**RMDN1 (Regulator of microtubule dynamics 1), Macaca fascicularis [A0A2K5VN39]**

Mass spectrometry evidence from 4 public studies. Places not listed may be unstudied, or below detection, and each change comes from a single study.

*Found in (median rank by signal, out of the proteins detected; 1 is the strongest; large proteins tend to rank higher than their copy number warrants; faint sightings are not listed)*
- sperm: #760 of 1500 (1 study)
- spinal cord: #2500 of 5200 (1 study)
- liver: #2300 of 4300 (1 study)
- cerebral cortex: #2700 of 5300 (1 study)

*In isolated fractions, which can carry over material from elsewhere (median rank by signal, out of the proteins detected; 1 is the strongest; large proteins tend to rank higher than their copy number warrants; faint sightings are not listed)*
- cerebral cortex, synaptosomes: #1600 of 7900 (1 study)